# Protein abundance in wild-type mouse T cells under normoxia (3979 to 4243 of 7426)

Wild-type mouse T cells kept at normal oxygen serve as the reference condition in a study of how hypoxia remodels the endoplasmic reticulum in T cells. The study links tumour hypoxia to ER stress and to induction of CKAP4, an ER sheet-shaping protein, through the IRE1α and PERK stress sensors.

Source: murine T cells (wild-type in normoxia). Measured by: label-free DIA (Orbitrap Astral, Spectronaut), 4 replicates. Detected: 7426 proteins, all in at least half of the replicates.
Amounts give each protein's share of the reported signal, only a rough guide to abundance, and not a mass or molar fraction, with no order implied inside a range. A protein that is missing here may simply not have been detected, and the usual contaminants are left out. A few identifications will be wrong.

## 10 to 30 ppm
gene	protein id
Aamdc	Q8R0P4
Aasdhppt	Q9CQF6
Abcc1	O35379
Abi2	P62484
Abitram	Q80ZQ9
Acbd6	Q9D061
Acsf3	Q3URE1
Acsl3	Q9CZW4
Afg3l1	Q920A7
Alg9	Q8VDI9
Ankrd52	Q8BTI7
Arid4a	F8VPQ2
Arnt	P53762
Ascc1	Q9D8Z1
Ascc3	E9PZJ8
Atg2b	Q80XK6
Atp6ap1	Q9R1Q9
Atp6v1d	P57746
Atxn7l3b	Q3UD01
B4galt1	P15535
Bag5	Q8CI32
Bcr	Q6PAJ1
Blm	O88700
Blvrb	Q923D2
Brd3	Q8K2F0
Brd7	O88665
Brpf1	B2RRD7
Btrc	Q3ULA2
C2cd5	Q7TPS5
Cc2d1a	Q8K1A6
Ccdc134	Q8C7V8
Ccdc93	Q7TQK5
Ccnd3	P30282
Chchd4	Q8VEA4
Chek1	O35280
Chuk	Q60680
Cic	Q924A2
Clcc1	Q99LI2
Clpb	Q60649
Cmc1	Q9CPZ8
Cnpy4	Q8BQ47
Coa7	Q921H9
Cog1	Q9Z160
Cog2	Q921L5
Cog3	Q8CI04
Crip2	Q9DCT8
Ctu2	Q3U308
Dars2	Q8BIP0
Dcaf5	Q80T85
Dcakd	Q8BHC4
Dctn6	Q9WUB4
Dennd4b	Q3U1Y4
Dennd4c	A6H8H2
Dglucy	Q8BH86
Dhdh	Q9DBB8
Dhrs13	Q5SS80
Dhx33	Q80VY9
Diaph3	Q9Z207
Dmd	P11531
Dnajc15	Q78YY6
Dusp12	Q9D0T2
Dvl2	Q60838
Dym	Q8CHY3
Dync1i1	O88485
Dync1li2	Q6PDL0
Ecd	Q9CS74
Ecsit	Q9QZH6
Efr3a	Q8BG67
Elp6	Q8BK75
Ensa	P60840
Erbin	Q80TH2
Esco2	Q8CIB9
Ess2	O70279
Fam117b	Q3U3E2
Fam168a	Q8BGZ2
Fam177a1	Q8BR63
Fam76a	Q922G2
Fbxo3	Q9DC63
Flot1	O08917
Fmc1	Q9CR13
Fntb	Q8K2I1
Fuca2	Q99KR8
Gabpb2	P81069
Galm	Q8K157
Galnt12	Q8BGT9
Gde1	Q9JL56
Ggps1	Q9WTN0
Gla	P51569
Gtf2h2	Q9JIB4
Haus7	Q8BKT8
Hdac4	Q6NZM9
Hira	Q61666
Hsdl1	Q8BTX9
Hus1	Q8BQY8
Ift140	E9PY46
Ift25	Q9D6H2
Iigp1	Q9QZ85
Inip	Q3TXT3
Ints15	Q8BGA7
Irf2	P23906
Irf2bp1	Q8R3Y8
Irgm2	A0A140LIF8
Itpk1	Q8BYN3
Jak1	P52332
Kcmf1	Q80UY2
Kdm4b	Q91VY5
Kdm4c	Q8VCD7
Kdsr	Q6GV12
Klhl25	Q8R2P1
Kyat3	Q71RI9
Lactb	Q9EP89
Lage3	Q9CR70
Lrrfip2	Q91WK0
Lsm11	Q8BUV6
Ly75	Q60767
Lyrm4	Q8K215
Map3k4	O08648
Map4k2	Q61161
Mau2	Q9D2X5
Mbd1	Q9Z2E2
Med27	Q9DB40
Men1	O88559
Mettl2	Q8BMK1
Mkrn2	Q9ERV1
Mphosph8	Q3TYA6
Mrpl11	Q9CQF0
Mrpl2	Q9D773
Mrpl23	O35972
Mrpl34	Q99N91
Mrpl48	Q8JZS9
Mrpl49	Q9CQ40
Mrps10	Q80ZK0
Mrrf	Q9D6S7
Msra	Q9D6Y7
Mtch1	Q791T5
Mtmr3	Q8K296
Mto1	Q923Z3
Myo9a	Q8C170
Naga	Q9QWR8
Nanp	Q9CPT3
Nat2	P50295
Nav1	Q8CH77
Nfkbia	Q9Z1E3
Nisch	Q80TM9
Nol12	Q8BG17
Nsmaf	O35242
Nsmce2	Q91VT1
Ntpcr	Q9CQA9
Odr4	Q4PJX1
Orc2	Q60862
Orc4	O88708
Orc5	Q9WUV0
Otulinl	Q3TVP5
Oxsm	Q9D404
Pan2	Q8BGF7
Pank2	Q7M753
Pask	Q8CEE6
Pcca	Q91ZA3
Pcyt1a	P49586
Pex16	Q91XC9
Phf14	Q9D4H9
Phrf1	A6H619
Pigb	Q9JJQ0
Pisd	Q8BSF4
Pitpnm1	O35954
Pkn2	Q8BWW9
Plaat3	Q8R3U1
Plekhb2	Q9QZC7
Plgrkt	Q9D3P8
Plscr1	Q9JJ00
Poglut1	Q8BYB9
Pole2	O54956
Pole4	Q9CQ36
Polr2m	Q6P6I6
Ppip5k2	Q6ZQB6
Ppm1a	P49443
Ppp1r12c	Q3UMT1
Ppp3cc	P48455
Ptbp2	Q91Z31
Ptcd2	Q8R3K3
Ptp4a2	O70274
Ptpmt1	Q66GT5
Q3TEI4	Q3TEI4
Q922M7	Q922M7
Q9D7E4	Q9D7E4
Rab22a	P35285
Raf1	Q99N57
Rex1bd	Q9CYZ6
Rgs10	Q9CQE5
Rgs3	Q9DC04
Rmdn3	Q3UJU9
Rmnd5a	Q80YQ8
Rnf5	O35445
Rrp36	Q3UFY0
Sc5d	O88822
Scamp4	Q9JKV5
Scarb2	O35114
Sccpdh	Q8R127
Selenot	P62342
Setx	A2AKX3
Sh2b1	Q91ZM2
Shfl	Q8CAK3
Sigmar1	O55242
Sik3	Q6P4S6
Sike1	Q9CPR7
Slc25a10	Q9QZD8
Slc25a17	O70579
Slc25a20	Q9Z2Z6
Slc35e1	Q8CD26
Slfn9	B1ARD6
Smad4	P97471
Smarcad1	Q04692
Snx17	Q8BVL3
Spart	Q8R1X6
Spc24	Q9D083
Spen	Q62504
Sphk2	Q9JIA7
Stn1	Q8K2X3
Stx18	Q8VDS8
Stxbp5	Q8K400
Sumf2	Q8BPG6
Svil	Q8K4L3
Syne2	Q6ZWQ0
Synj1	Q8CHC4
Sytl1	Q99N80
Taf5	Q8C092
Taf6	Q62311
Taf7	Q9R1C0
Taf9b	Q6NZA9
Tars2	Q3UQ84
Tbc1d13	Q8R3D1
Tcf25	Q8R3L2
Tent2	Q91YI6
Terf2ip	Q91VL8
Tgs1	Q923W1
Tln2	Q71LX4
Tmem14c	Q9CQN6
Tmem165	P52875
Tmem9	Q9CR23
Tnrc6b	Q8BKI2
Traf1	P39428
Trappc9	Q3U0M1
Trex1	Q91XB0
Trim32	Q8CH72
Ubr3	Q5U430
Usp22	Q5DU02
Vamp7	P70280
Vma12	Q5SYH2
Vps18	Q8R307
Vps37b	Q8R0J7
Vps41	Q5KU39
Vps51	Q3UVL4
Vps53	Q8CCB4
Vps72	Q62481
Washc4	Q3UMB9
Wdr91	Q7TMQ7
Wwp2	Q9DBH0
Xxylt1	Q3U4G3
Yif1b	Q9CX30
Yju2	Q9D6J3
Zgpat	Q8VDM1
Znf592	Q8BHZ4
Znf608	Q56A10
Znf800	Q0VEE6
Zwilch	Q8R060